**Rattus norvegicus Pdk4 [Pyruvate dehydrogenase (acetyl-transferring)] kinase isozyme 4, mitochondrial**

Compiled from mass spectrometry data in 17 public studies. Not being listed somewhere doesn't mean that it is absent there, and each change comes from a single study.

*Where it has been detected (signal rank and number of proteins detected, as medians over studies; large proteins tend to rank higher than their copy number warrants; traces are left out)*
  heart: rank 970 of 4200 (9 studies, middle half 580 to 1400)
  heart left ventricle: rank 900 of 3300 (3 studies, 410 to 2000)
  heart ventricle: rank 730 of 2100 (1 study)
  left ventricle: rank 1200 of 5400 (1 study)
  right ventricle: rank 1300 of 5300 (1 study)
  left atrium: rank 2100 of 5600 (1 study)
  liver: rank 1800 of 3700 (3 studies, 1700 to 2400)
  right atrium: rank 2300 of 5700 (1 study)

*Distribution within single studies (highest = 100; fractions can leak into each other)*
  left ventricle 100, right ventricle 83, left atrium 34, right atrium 33

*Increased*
  heart tissue of adult male Lewis rats | 25 Gy irradiation vs non-irradiated control, 3 days after | 1.4x (n=3)
  left ventricular myocardium of adult male Sprague-Dawley rats | 4 h after 13.5 min ischemia-reperfusion vs early time point, without preconditioning | 1.8x (n=8)

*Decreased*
  heart tissue of rats | 15 days vs day of myocardial infarction, untreated | quantified only in MI day 0 (n=3)
  hearts of young Sprague-Dawley rats, males and females pooled | doxorubicin vs saline | 7.8x (n=6)
  ventricular heart tissue of 3-week-old rats | Rbm20 knockout vs wild type | 2x (n=8)

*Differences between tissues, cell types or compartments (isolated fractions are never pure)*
  femoral bone tissue of rats | defect callus with scaffold vs contralateral bone, diabetic rats, 21 days | 1.8x higher (n=4)
  heart tissue of rats | left atrium vs left ventricle | 2.9x lower (n=3)
  heart tissue of rats | right atrium vs right ventricle | 2.5x lower (n=3)